**Bos taurus MRPS17, Small ribosomal subunit protein uS17m [P82916]**

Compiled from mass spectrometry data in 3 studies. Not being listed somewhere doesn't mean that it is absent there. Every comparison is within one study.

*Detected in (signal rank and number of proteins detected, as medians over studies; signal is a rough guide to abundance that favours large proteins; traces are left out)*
  rumen epithelium	no. 2000 of 3000 (1 study)
  kidney	no. 3000 of 5200 (1 study)

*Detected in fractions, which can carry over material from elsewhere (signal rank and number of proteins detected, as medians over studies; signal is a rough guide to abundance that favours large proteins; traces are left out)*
  heart, mitochondria	no. 500 of 3500 (1 study)